## LOC_Os03g04960 cysteine--tRNA ligase in Oryza sativa

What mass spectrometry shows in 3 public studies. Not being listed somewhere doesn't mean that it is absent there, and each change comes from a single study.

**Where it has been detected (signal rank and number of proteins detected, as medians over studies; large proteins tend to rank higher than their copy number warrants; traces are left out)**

- leaf (Oryza sativa with Magnaporthe oryzae)	no. 930 of 2300 (1 study)
- anther	no. 1100 of 1700 (1 study)
- leaf	no. 2700 of 6600 (2 studies, 930 to 4400)